Os07g0694000 (Phosphoinositide phospholipase C) in Oryza sativa

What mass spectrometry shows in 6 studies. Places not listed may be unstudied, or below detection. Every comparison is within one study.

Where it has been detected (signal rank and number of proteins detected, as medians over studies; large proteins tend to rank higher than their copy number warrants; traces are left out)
  shoot (Oryza sativa with Rhizoctonia solani) [#67 of 4300 (1 study)]
  shoot [#69 of 4300 (1 study)]
  leaf [#710 of 7500 (3 studies, 370 to 920)]
  seedling [#940 of 4200 (1 study)]
  seed [#1400 of 6000 (1 study)]

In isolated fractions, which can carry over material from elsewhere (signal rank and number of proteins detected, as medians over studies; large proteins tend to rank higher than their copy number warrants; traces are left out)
  shoot, extracellular vesicles [#35 of 3900 (1 study)]
  leaf, plasma membrane [#26 of 2000 (1 study)]
  shoot, extracellular vesicles (Oryza sativa with Rhizoctonia solani) [#47 of 3300 (1 study)]
  etiolated seedling, plasma membrane [#130 of 1500 (1 study)]
  leaf sheath, plasma membrane [#240 of 1900 (1 study)]

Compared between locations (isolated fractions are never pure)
  seed vs leaf, in Oryza sativa: 3.8× lower (n=3)